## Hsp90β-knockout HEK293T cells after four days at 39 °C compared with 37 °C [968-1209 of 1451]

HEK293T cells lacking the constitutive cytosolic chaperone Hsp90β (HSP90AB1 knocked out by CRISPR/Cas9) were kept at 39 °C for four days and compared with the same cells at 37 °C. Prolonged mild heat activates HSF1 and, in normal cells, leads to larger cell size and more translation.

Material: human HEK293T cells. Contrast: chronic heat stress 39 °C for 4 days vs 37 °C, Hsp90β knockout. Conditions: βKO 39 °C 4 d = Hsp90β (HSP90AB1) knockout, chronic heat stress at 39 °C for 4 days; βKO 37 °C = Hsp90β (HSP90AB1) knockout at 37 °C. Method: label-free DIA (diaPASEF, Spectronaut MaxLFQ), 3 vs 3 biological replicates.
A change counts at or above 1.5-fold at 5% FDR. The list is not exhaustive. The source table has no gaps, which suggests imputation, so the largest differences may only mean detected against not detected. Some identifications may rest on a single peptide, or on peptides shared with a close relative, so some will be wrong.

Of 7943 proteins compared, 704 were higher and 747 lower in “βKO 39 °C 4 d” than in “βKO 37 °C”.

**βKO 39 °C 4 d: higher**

| gene | protein id | protein | factor | consistent replicates |
| --- | --- | --- | --- | --- |
| S100A13 | Q99584 | Protein S100-A13 | 1.7x | 3/3 |
| AGPAT4 | Q9NRZ5 | 1-acyl-sn-glycerol-3-phosphate acyltransferase delta | 1.7x | 3/3 |
| HOXC8 | P31273 | Homeobox protein Hox-C8 | 1.7x | 3/3 |
| HTATIP2 | Q9BUP3 | Protein HTATIP2 | 1.7x | 3/3 |
| TMBIM6 | P55061 | Bax inhibitor 1 | 1.7x | 3/3 |
| MTX3 | Q5HYI7 | Metaxin-3 | 1.7x | 3/3 |
| HOXA10 | P31260 | Homeobox protein Hox-A10 | 1.7x | 3/3 |
| IGF2BP2 | Q9Y6M1 | Insulin-like growth factor 2 mRNA-binding protein 2 | 1.7x | 3/3 |
| CTSH | P09668 | Pro-cathepsin H | 1.7x | 3/3 |
| LARGE1 | O95461 | Xylosyl- and glucuronyltransferase LARGE1 | 1.7x | 3/3 |
| DUSP3 | P51452 | Dual specificity protein phosphatase 3 | 1.6x | 3/3 |
| PPM1D | O15297 | Protein phosphatase 1D | 1.6x | 3/3 |
| APOL2 | J3KQL8 | Apolipoprotein L2 | 1.6x | 3/3 |
| MSRB2 | Q9Y3D2 | Methionine-R-sulfoxide reductase B2, mitochondrial | 1.6x | 3/3 |
| SESTD1 | Q86VW0 | SEC14 domain and spectrin repeat-containing protein 1 | 1.6x | 3/3 |
| FKBP7 | Q9Y680 | Peptidyl-prolyl cis-trans isomerase FKBP7 | 1.6x | 3/3 |
| YIPF4 | Q9BSR8 | Protein YIPF4 | 1.6x | 3/3 |
| RAB4B | P61018 | Ras-related protein Rab-4B | 1.6x | 3/3 |
| MYO18A | Q92614 | Unconventional myosin-XVIIIa | 1.6x | 3/3 |
| AJUBA | Q96IF1 | LIM domain-containing protein ajuba | 1.6x | 3/3 |
| GGACT | Q9BVM4 | Gamma-glutamylaminecyclotransferase | 1.6x | 3/3 |
| DAPK1 | P53355 | Death-associated protein kinase 1 | 1.6x | 3/3 |
| ULBP2 | Q9BZM5 | UL16-binding protein 2 | 1.6x | 3/3 |
| TWSG1 | Q9GZX9 | Twisted gastrulation protein homolog 1 | 1.6x | 3/3 |
| TGM2 | P21980 | Protein-glutamine gamma-glutamyltransferase 2 | 1.6x | 3/3 |
| HLA-A | P04439 | HLA class I histocompatibility antigen, A alpha chain | 1.6x | 3/3 |
| ZFAND3 | Q9H8U3 | AN1-type zinc finger protein 3 | 1.6x | 3/3 |
| LDAF1 | Q96B96 | Lipid droplet assembly factor 1 | 1.6x | 3/3 |
| HDAC4 | P56524 | Histone deacetylase 4 | 1.6x | 3/3 |
| LRRC20 | Q8TCA0 | Leucine-rich repeat-containing protein 20 | 1.6x | 3/3 |
| CES3 | Q6UWW8 | Carboxylesterase 3 | 1.6x | 3/3 |
| A1BG | P04217 | Alpha-1B-glycoprotein | 1.6x | 3/3 |
| CARS2 | Q9HA77 | Probable cysteine--tRNA ligase, mitochondrial | 1.6x | 3/3 |
| YIPF3 | Q9GZM5 | Protein YIPF3 | 1.6x | 3/3 |
| ETHE1 | O95571 | Persulfide dioxygenase ETHE1, mitochondrial | 1.6x | 3/3 |
| ELAPOR2 | A8MWY0 | Endosome/lysosome-associated apoptosis and autophagy regulator family member 2 | 1.6x | 3/3 |
| PNPLA8 | Q9NP80 | Calcium-independent phospholipase A2-gamma | 1.6x | 3/3 |
| CHMP1B | Q7LBR1 | Charged multivesicular body protein 1b | 1.6x | 3/3 |
| TMEM245 | Q9H330 | Transmembrane protein 245 | 1.6x | 3/3 |
| NYNRIN | Q9P2P1 | Protein NYNRIN | 1.6x | 3/3 |
| PHF2 | O75151 | Lysine-specific demethylase PHF2 | 1.6x | 3/3 |
| UBE2F | Q969M7 | NEDD8-conjugating enzyme UBE2F | 1.6x | 3/3 |
| MYH14 | Q7Z406 | Myosin-14 | 1.6x | 3/3 |
| PNPLA2 | Q96AD5 | Patatin-like phospholipase domain-containing protein 2 | 1.6x | 3/3 |
| TM9SF4 | Q92544 | Transmembrane 9 superfamily member 4 | 1.6x | 3/3 |
| MBOAT7 | Q96N66 | Membrane-bound acylglycerophosphatidylinositol O-acyltransferase MBOAT7 | 1.6x | 3/3 |
| CDK5RAP2 | Q96SN8 | CDK5 regulatory subunit-associated protein 2 | 1.6x | 3/3 |
| PARP4 | Q9UKK3 | Protein mono-ADP-ribosyltransferase PARP4 | 1.6x | 3/3 |
| CPNE2 | Q96FN4 | Copine-2 | 1.6x | 3/3 |
| SFXN3 | Q9BWM7 | Sideroflexin-3 | 1.6x | 3/3 |
| DCAF5 | Q96JK2 | DDB1- and CUL4-associated factor 5 | 1.6x | 3/3 |
| PPT1 | P50897 | Palmitoyl-protein thioesterase 1 | 1.6x | 3/3 |
| PLXNB2 | O15031 | Plexin-B2 | 1.6x | 3/3 |
| SMARCC2 | Q8TAQ2 | SWI/SNF complex subunit SMARCC2 | 1.6x | 3/3 |
| AKT3 | Q9Y243 | RAC-gamma serine/threonine-protein kinase | 1.6x | 3/3 |
| CD63 | P08962 | CD63 antigen | 1.6x | 3/3 |
| OSTM1 | Q86WC4 | Osteopetrosis-associated transmembrane protein 1 | 1.6x | 3/3 |
| JUN | P05412 | Transcription factor Jun | 1.6x | 3/3 |
| GBA2 | Q9HCG7 | Non-lysosomal glucosylceramidase | 1.6x | 3/3 |
| COMMD1 | Q8N668 | COMM domain-containing protein 1 | 1.6x | 3/3 |
| TTPAL | Q9BTX7 | Alpha-tocopherol transfer protein-like | 1.6x | 3/3 |
| CAVIN1 | Q6NZI2 | Caveolae-associated protein 1 | 1.6x | 3/3 |
| PPIP5K1 | Q6PFW1 | Inositol hexakisphosphate and diphosphoinositol-pentakisphosphate kinase 1 | 1.6x | 3/3 |
| DOCK4 | Q8N1I0 | Dedicator of cytokinesis protein 4 | 1.6x | 3/3 |
| CKAP2L | Q8IYA6 | Cytoskeleton-associated protein 2-like | 1.6x | 3/3 |
| PXDN | Q92626 | Peroxidasin homolog | 1.6x | 3/3 |
| SLC44A2 | Q8IWA5 | Choline transporter-like protein 2 | 1.6x | 3/3 |
| LASP1 | Q14847 | LIM and SH3 domain protein 1 | 1.6x | 3/3 |
| C2orf72 | A6NCS6 | Uncharacterized protein C2orf72 | 1.6x | 3/3 |
| TP53I11 | O14683 | Tumor protein p53-inducible protein 11 | 1.6x | 3/3 |
| GLIPR2 | Q9H4G4 | Golgi-associated plant pathogenesis-related protein 1 | 1.6x | 3/3 |
| HNRNPH3 | P31942 | Heterogeneous nuclear ribonucleoprotein H3 | 1.6x | 3/3 |
| SECISBP2L | Q93073 | Selenocysteine insertion sequence-binding protein 2-like | 1.6x | 3/3 |
| CERS4 | Q9HA82 | Ceramide synthase 4 | 1.6x | 3/3 |
| SEC24D | O94855 | Protein transport protein Sec24D | 1.6x | 3/3 |
| LZIC | Q8WZA0 | Protein LZIC | 1.6x | 3/3 |
| HSPA13 | P48723 | Heat shock 70 kDa protein 13 | 1.6x | 3/3 |
| E9PSI1 | E9PSI1 | Transmembrane 9 superfamily member | 1.6x | 3/3 |
| CCP110 | O43303 | Centriolar coiled-coil protein of 110 kDa | 1.6x | 3/3 |
| APPL2 | Q8NEU8 | DCC-interacting protein 13-beta | 1.6x | 3/3 |
| DPYSL2 | A0A1C7CYX9 | Dihydropyrimidinase-related protein 2 | 1.6x | 3/3 |
| ETFDH | Q16134 | Electron transfer flavoprotein-ubiquinone oxidoreductase, mitochondrial | 1.6x | 3/3 |
| CHMP2A | O43633 | Charged multivesicular body protein 2a | 1.6x | 3/3 |
| FLNC | Q14315 | Filamin-C | 1.6x | 3/3 |
| NHSL3 | Q9P206 | NHS-like protein 3 | 1.6x | 3/3 |
| SLC25A20 | O43772 | Mitochondrial carnitine/acylcarnitine carrier protein | 1.6x | 3/3 |
| NRP1 | O14786 | Neuropilin-1 | 1.6x | 3/3 |
| PSAP | P07602 | Prosaposin | 1.6x | 3/3 |
| HINT3 | Q9NQE9 | Adenosine 5'-monophosphoramidase HINT3 | 1.6x | 3/3 |
| UXS1 | Q8NBZ7 | UDP-glucuronic acid decarboxylase 1 | 1.6x | 3/3 |
| MINDY3 | Q9H8M7 | Ubiquitin carboxyl-terminal hydrolase MINDY-3 | 1.6x | 3/3 |
| PXMP2 | Q9NR77 | Peroxisomal membrane protein 2 | 1.6x | 3/3 |
| TAPT1 | Q6NXT6 | Transmembrane anterior posterior transformation protein 1 homolog | 1.6x | 3/3 |
| KIFC1 | Q9BW19 | Kinesin-like protein KIFC1 | 1.6x | 3/3 |
| GLI2 | P10070 | Zinc finger protein GLI2 | 1.6x | 3/3 |
| RAD23A | P54725 | UV excision repair protein RAD23 homolog A | 1.6x | 3/3 |
| SHTN1 | A0MZ66 | Shootin-1 | 1.6x | 3/3 |
| KHNYN | O15037 | Protein KHNYN | 1.6x | 3/3 |
| CEP128 | Q6ZU80 | Centrosomal protein of 128 kDa | 1.6x | 3/3 |
| SMTN | A0A087WVP4 | Smoothelin | 1.6x | 3/3 |
| GUK1 | Q16774 | Guanylate kinase | 1.6x | 3/3 |
| TACC1 | O75410 | Transforming acidic coiled-coil-containing protein 1 | 1.6x | 3/3 |
| SEPSECS | Q9HD40 | O-phosphoseryl-tRNA(Sec) selenium transferase | 1.6x | 3/3 |
| CPE | P16870 | Carboxypeptidase E | 1.6x | 3/3 |
| BIN3 | Q9NQY0 | Bridging integrator 3 | 1.6x | 3/3 |
| TRMT10A | Q8TBZ6 | tRNA methyltransferase 10 homolog A | 1.6x | 3/3 |
| TMX3 | Q96JJ7 | Protein disulfide-isomerase TMX3 | 1.6x | 3/3 |
| SPRYD7 | Q5W111 | SPRY domain-containing protein 7 | 1.6x | 3/3 |
| HSPBAP1 | Q96EW2 | HSPB1-associated protein 1 | 1.6x | 3/3 |
| CDC42EP4 | Q9H3Q1 | Cdc42 effector protein 4 | 1.6x | 3/3 |
| GRN | P28799 | Progranulin | 1.6x | 3/3 |
| DOP1B | Q9Y3R5 | Protein DOP1B | 1.6x | 3/3 |
| TNFAIP8 | O95379 | Tumor necrosis factor alpha-induced protein 8 | 1.6x | 3/3 |
| UBE3B | Q7Z3V4 | Ubiquitin-protein ligase E3B | 1.6x | 3/3 |
| ACSL6 | Q9UKU0 | Long-chain-fatty-acid--CoA ligase 6 | 1.6x | 3/3 |
| AGPAT1 | Q99943 | 1-acyl-sn-glycerol-3-phosphate acyltransferase alpha | 1.6x | 3/3 |
| B3GALT6 | Q96L58 | Beta-1,3-galactosyltransferase 6 | 1.6x | 3/3 |
| SDF2 | Q99470 | Stromal cell-derived factor 2 | 1.6x | 3/3 |
| FNDC3B | Q53EP0 | Fibronectin type III domain-containing protein 3B | 1.6x | 3/3 |
| F11R | Q9Y624 | Junctional adhesion molecule A | 1.6x | 3/3 |
| CAMK2D | Q13557 | Calcium/calmodulin-dependent protein kinase type II subunit delta | 1.6x | 3/3 |

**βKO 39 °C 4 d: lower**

| gene | protein id | protein | factor | consistent replicates |
| --- | --- | --- | --- | --- |
| PAN3 | Q58A45 | PAN2-PAN3 deadenylation complex subunit PAN3 | 1.7x | 3/3 |
| TSEN2 | Q8NCE0 | tRNA-splicing endonuclease subunit Sen2 | 1.7x | 3/3 |
| MRPL38 | Q96DV4 | Large ribosomal subunit protein mL38 | 1.7x | 3/3 |
| FBXO17 | Q96EF6 | F-box only protein 17 | 1.7x | 3/3 |
| TIMM22 | Q9Y584 | Mitochondrial import inner membrane translocase subunit Tim22 | 1.7x | 3/3 |
| MRPS35 | P82673 | Small ribosomal subunit protein mS35 | 1.7x | 3/3 |
| CLN6 | Q9NWW5 | Ceroid-lipofuscinosis neuronal protein 6 | 1.7x | 3/3 |
| ANAPC5 | Q9UJX4 | Anaphase-promoting complex subunit 5 | 1.7x | 3/3 |
| DDX47 | Q9H0S4 | Probable ATP-dependent RNA helicase DDX47 | 1.7x | 3/3 |
| UCK2 | Q9BZX2 | Uridine-cytidine kinase 2 | 1.7x | 3/3 |
| SLC7A1 | P30825 | High affinity cationic amino acid transporter 1 | 1.7x | 3/3 |
| NTMT1 | Q9BV86 | N-terminal Xaa-Pro-Lys N-methyltransferase 1 | 1.7x | 3/3 |
| TRMT1 | Q9NXH9 | tRNA (guanine(26)-N(2))-dimethyltransferase | 1.7x | 3/3 |
| TRIM27 | P14373 | Zinc finger protein RFP | 1.7x | 3/3 |
| NT5C | Q8TCD5 | 5'(3')-deoxyribonucleotidase, cytosolic type | 1.7x | 3/3 |
| MRPL41 | Q8IXM3 | Large ribosomal subunit protein mL41 | 1.7x | 3/3 |
| MIS18BP1 | Q6P0N0 | Mis18-binding protein 1 | 1.7x | 3/3 |
| ICE1 | Q9Y2F5 | Little elongation complex subunit 1 | 1.7x | 3/3 |
| RPL37A | P61513 | Large ribosomal subunit protein eL43 | 1.7x | 3/3 |
| FBXO9 | Q9UK97 | F-box only protein 9 | 1.7x | 3/3 |
| POLR1D | P0DPB6 | DNA-directed RNA polymerases I and III subunit RPAC2 | 1.7x | 3/3 |
| DDX49 | Q9Y6V7 | Probable ATP-dependent RNA helicase DDX49 | 1.7x | 3/3 |
| SETX | Q7Z333 | Probable helicase senataxin | 1.6x | 3/3 |
| NUFIP1 | Q9UHK0 | FMR1-interacting protein NUFIP1 | 1.6x | 3/3 |
| RSL1D1 | O76021 | Ribosomal L1 domain-containing protein 1 | 1.6x | 3/3 |
| SMYD2 | Q9NRG4 | N-lysine methyltransferase SMYD2 | 1.6x | 3/3 |
| TOMM22 | Q9NS69 | Mitochondrial import receptor subunit TOM22 homolog | 1.6x | 3/3 |
| IMPDH1 | P20839 | Inosine-5'-monophosphate dehydrogenase 1 | 1.6x | 3/3 |
| MRPS30 | Q9NP92 | Large ribosomal subunit protein mL65 | 1.6x | 3/3 |
| CDC45 | O75419 | Cell division control protein 45 homolog | 1.6x | 3/3 |
| CTU2 | Q2VPK5 | Cytoplasmic tRNA 2-thiolation protein 2 | 1.6x | 3/3 |
| SLU7 | O95391 | Pre-mRNA-splicing factor SLU7 | 1.6x | 3/3 |
| ZBTB48 | P10074 | Zinc finger and BTB domain-containing protein 48 | 1.6x | 3/3 |
| MRPS5 | P82675 | Small ribosomal subunit protein uS5m | 1.6x | 3/3 |
| MBNL3 | Q9NUK0 | Muscleblind-like protein 3 | 1.6x | 3/3 |
| AP5Z1 | O43299 | AP-5 complex subunit zeta-1 | 1.6x | 3/3 |
| SRPK1 | Q96SB4 | SRSF protein kinase 1 | 1.6x | 3/3 |
| GNPNAT1 | Q96EK6 | Glucosamine 6-phosphate N-acetyltransferase | 1.6x | 3/3 |
| BUD23 | O43709 | 18S rRNA (guanine-N(7))-methyltransferase | 1.6x | 3/3 |
| MRPL37 | Q9BZE1 | Large ribosomal subunit protein mL37 | 1.6x | 3/3 |
| FKBPL | Q9UIM3 | FK506-binding protein-like | 1.6x | 3/3 |
| CEP20 | Q96NB1 | Centrosomal protein 20 | 1.6x | 3/3 |
| CAD | P27708 | Multifunctional protein CAD | 1.6x | 3/3 |
| QTRT2 | Q9H974 | Queuine tRNA-ribosyltransferase accessory subunit 2 | 1.6x | 3/3 |
| L3MBTL2 | Q969R5 | Lethal(3)malignant brain tumor-like protein 2 | 1.6x | 3/3 |
| USP3 | Q9Y6I4 | Ubiquitin carboxyl-terminal hydrolase 3 | 1.6x | 3/3 |
| NAA50 | Q9GZZ1 | N-alpha-acetyltransferase 50 | 1.6x | 3/3 |
| BAG1 | Q99933 | BAG family molecular chaperone regulator 1 | 1.6x | 3/3 |
| ABT1 | Q9ULW3 | Activator of basal transcription 1 | 1.6x | 3/3 |
| RRP1 | P56182 | Ribosomal RNA processing protein 1 homolog A | 1.6x | 3/3 |
| POLR1B | Q9H9Y6 | DNA-directed RNA polymerase I subunit RPA2 | 1.6x | 3/3 |
| TTF1 | Q15361 | Transcription termination factor 1 | 1.6x | 3/3 |
| EIF2B1 | Q14232 | Translation initiation factor eIF2B subunit alpha | 1.6x | 3/3 |
| CUSTOS | Q96C57 | Protein CUSTOS | 1.6x | 3/3 |
| MOCS3 | O95396 | Adenylyltransferase and sulfurtransferase MOCS3 | 1.6x | 3/3 |
| ADSS2 | P30520 | Adenylosuccinate synthetase isozyme 2 | 1.6x | 3/3 |
| GZF1 | Q9H116 | GDNF-inducible zinc finger protein 1 | 1.6x | 3/3 |
| MRPL19 | P49406 | Large ribosomal subunit protein bL19m | 1.6x | 3/3 |
| ZNHIT3 | Q15649 | Zinc finger HIT domain-containing protein 3 | 1.6x | 3/3 |
| CCDC85C | A6NKD9 | Coiled-coil domain-containing protein 85C | 1.6x | 3/3 |
| MIS18A | Q9NYP9 | Protein Mis18-alpha | 1.6x | 3/3 |
| TRAF3IP1 | Q8TDR0 | TRAF3-interacting protein 1 | 1.6x | 3/3 |
| EIF4A1 | P60842 | Eukaryotic initiation factor 4A-I | 1.6x | 3/3 |
| GCHFR | P30047 | GTP cyclohydrolase 1 feedback regulatory protein | 1.6x | 3/3 |
| WDR74 | Q6RFH5 | WD repeat-containing protein 74 | 1.6x | 3/3 |
| GNL3L | Q9NVN8 | Guanine nucleotide-binding protein-like 3-like protein | 1.6x | 3/3 |
| TLCD1 | Q96CP7 | TLC domain-containing protein 1 | 1.6x | 3/3 |
| CWF19L1 | Q69YN2 | CWF19-like protein 1 | 1.6x | 3/3 |
| GEMIN5 | Q8TEQ6 | Gem-associated protein 5 | 1.6x | 3/3 |
| MRPL2 | Q5T653 | Large ribosomal subunit protein uL2m | 1.6x | 3/3 |
| SARM1 | Q6SZW1 | NAD(+) hydrolase SARM1 | 1.6x | 3/3 |
| FADS1 | O60427 | Acyl-CoA (8-3)-desaturase | 1.6x | 3/3 |
| NBN | O60934 | Nibrin | 1.6x | 3/3 |
| NOP16 | Q9Y3C1 | Nucleolar protein 16 | 1.6x | 3/3 |
| MRPL52 | Q86TS9 | Large ribosomal subunit protein mL52 | 1.6x | 3/3 |
| MIPEP | Q99797 | Mitochondrial intermediate peptidase | 1.6x | 3/3 |
| COX19 | Q49B96 | Cytochrome c oxidase assembly protein COX19 | 1.6x | 3/3 |
| ELP2 | Q6IA86 | Elongator complex protein 2 | 1.6x | 3/3 |
| AMOTL1 | Q8IY63 | Angiomotin-like protein 1 | 1.6x | 3/3 |
| GCFC2 | P16383 | Intron Large complex component GCFC2 | 1.6x | 3/3 |
| TBC1D31 | Q96DN5 | TBC1 domain family member 31 | 1.6x | 3/3 |
| RBM28 | Q9NW13 | RNA-binding protein 28 | 1.6x | 3/3 |
| GRK6 | P43250 | G protein-coupled receptor kinase 6 | 1.6x | 3/3 |
| MRPL15 | Q9P015 | Large ribosomal subunit protein uL15m | 1.6x | 3/3 |
| SORD | Q00796 | Sorbitol dehydrogenase | 1.6x | 3/3 |
| DDX18 | Q9NVP1 | ATP-dependent RNA helicase DDX18 | 1.6x | 3/3 |
| ALG1 | Q9BT22 | Chitobiosyldiphosphodolichol beta-mannosyltransferase | 1.6x | 3/3 |
| POLR3E | Q9NVU0 | DNA-directed RNA polymerase III subunit RPC5 | 1.6x | 3/3 |
| PPIF | P30405 | Peptidyl-prolyl cis-trans isomerase F, mitochondrial | 1.6x | 3/3 |
| RRP9 | O43818 | U3 small nucleolar RNA-interacting protein 2 | 1.6x | 3/3 |
| PRRT4 | C9JH25 | Proline-rich transmembrane protein 4 | 1.6x | 3/3 |
| MRPL51 | Q4U2R6 | Large ribosomal subunit protein mL51 | 1.6x | 3/3 |
| DHX33 | Q9H6R0 | ATP-dependent RNA helicase DHX33 | 1.6x | 3/3 |
| MRPL23 | Q16540 | Large ribosomal subunit protein uL23m | 1.6x | 3/3 |
| RNF138 | Q8WVD3 | E3 ubiquitin-protein ligase RNF138 | 1.6x | 3/3 |
| PA2G4 | Q9UQ80 | Proliferation-associated protein 2G4 | 1.6x | 3/3 |
| ANAPC4 | Q9UJX5 | Anaphase-promoting complex subunit 4 | 1.6x | 3/3 |
| RTTN | Q86VV8 | Rotatin | 1.6x | 3/3 |
| DIS3 | Q9Y2L1 | Exosome complex exonuclease RRP44 | 1.6x | 3/3 |
| TAF1C | Q15572 | TATA box-binding protein-associated factor RNA polymerase I subunit C | 1.6x | 3/3 |
| L3HYPDH | Q96EM0 | Trans-3-hydroxy-L-proline dehydratase | 1.6x | 3/3 |
| CDC7 | O00311 | Cell division cycle 7-related protein kinase | 1.6x | 3/3 |
| NFIX | Q14938 | Nuclear factor 1 X-type | 1.6x | 3/3 |
| CFAP97 | Q9P2B7 | Cilia- and flagella-associated protein 97 | 1.6x | 3/3 |
| LACTB | P83111 | Serine beta-lactamase-like protein LACTB, mitochondrial | 1.6x | 3/3 |
| CYCS | P99999 | Cytochrome c | 1.6x | 3/3 |
| NUDT8 | Q8WV74 | Mitochondrial coenzyme A diphosphatase NUDT8 | 1.6x | 3/3 |
| MSRA | Q9UJ68 | Mitochondrial peptide methionine sulfoxide reductase | 1.6x | 3/3 |
| MRPL47 | Q9HD33 | Large ribosomal subunit protein uL29m | 1.6x | 3/3 |
| ANP32E | Q9BTT0 | Acidic leucine-rich nuclear phosphoprotein 32 family member E | 1.6x | 3/3 |
| MRPL27 | Q9P0M9 | Large ribosomal subunit protein bL27m | 1.6x | 3/3 |
| WDR12 | Q9GZL7 | Ribosome biogenesis protein WDR12 | 1.6x | 3/3 |
| DNAAF5 | Q86Y56 | Dynein axonemal assembly factor 5 | 1.6x | 3/3 |
| ACP6 | Q9NPH0 | Lysophosphatidic acid phosphatase type 6 | 1.6x | 3/3 |
| UBR5 | O95071 | E3 ubiquitin-protein ligase UBR5 | 1.6x | 3/3 |
| DNAJC2 | Q99543 | DnaJ homolog subfamily C member 2 | 1.6x | 3/3 |
| RECQL4 | O94761 | ATP-dependent DNA helicase Q4 | 1.6x | 3/3 |
| ANGEL1 | Q9UNK9 | Protein angel homolog 1 | 1.6x | 3/3 |
| YJU2 | Q9BW85 | Splicing factor YJU2 | 1.6x | 3/3 |
| GLB1L2 | Q8IW92 | Beta-galactosidase-1-like protein 2 | 1.6x | 3/3 |
| TSR3 | Q9UJK0 | 18S rRNA aminocarboxypropyltransferase | 1.6x | 3/3 |